## Homo sapiens FBXW4 (F-box/WD repeat-containing protein 4)

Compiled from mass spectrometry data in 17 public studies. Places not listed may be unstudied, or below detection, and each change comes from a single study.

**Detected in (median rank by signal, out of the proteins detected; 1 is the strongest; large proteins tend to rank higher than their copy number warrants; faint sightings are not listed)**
germinal vesicle oocytes — no. 2100 of 6000 (1 study)
2-cell embryo — no. 2400 of 6100 (1 study)
KM12 cells — no. 4200 of 6700 (1 study)
NCI-H929 cells — no. 5000 of 8500 (1 study)
Flp-In T-REx 293 cells — no. 5500 of 8300 (1 study)
A549 cells — no. 5500 of 7900 (1 study)
HAP1 cells — no. 6000 of 9000 (2 studies, 5500 to 6500)
T-REx-293 cells — no. 6100 of 8900 (1 study)
MCF7 cells — no. 6200 of 8900 (1 study)

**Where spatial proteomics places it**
nucleus — NCI-H1568 cells, NCI-H1975 cells, NCI-H2009 cells, NCI-H727 cells
high-density nucleosol, including ribosome — HCC827 cells, U251 cells

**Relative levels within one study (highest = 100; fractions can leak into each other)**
A3 cells 100, HPB-ALL cells 91, TALL-104 cells 83, MOLT-17 cells 82, down to COG-LL-355h cells 29

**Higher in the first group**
human induced pluripotent stem cells 201B7 vs human dermal fibroblasts HDF1388 in culture | iPSC 201B7 vs parental dermal fibroblasts | quantified only in iPSC (n=3)

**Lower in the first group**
human iPSC-derived cells carrying doxycycline-inducible NGN2, cultured feeder-free | day 7 of neuronal induction vs undifferentiated iPSCs | quantified only in iPSC (n=3)
human iPSC-derived cells carrying doxycycline-inducible NGN2, cultured feeder-free | day 14 of neuronal induction vs undifferentiated iPSCs | quantified only in iPSC (n=3)
human MCF7 breast cancer cells | long-term estrogen-deprived (LTED) vs parental, both serum-starved and unstimulated | quantified only in parental 0 min (n=3)

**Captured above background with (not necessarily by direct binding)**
anti-HA pull-downs from human HEK293T cells transiently expressing HA-tagged proteins | HA-PRRC2B long pull-down vs HA-mCherry control | quantified only in PRRC2B long (n=4)
anti-FLAG pull-downs from human HEK293T cells | Flag-YTHDC1 pull-down vs empty vector pull-down | quantified only in YTHDC1 WT (n=3)